Title: Os07g0455100 – Os07g0455100 protein, Oryza sativa [A0A0P0X610]

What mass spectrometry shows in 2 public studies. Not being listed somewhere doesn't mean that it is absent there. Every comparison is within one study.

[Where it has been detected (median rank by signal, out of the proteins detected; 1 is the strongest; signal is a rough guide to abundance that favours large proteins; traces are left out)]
- seed [no. 3100 of 6000 (1 study)]
- leaf [no. 4200 of 7000 (2 studies, 3500 to 5000)]

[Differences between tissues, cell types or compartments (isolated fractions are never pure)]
- seed vs leaf, in Oryza sativa: 1.8x higher (n=3)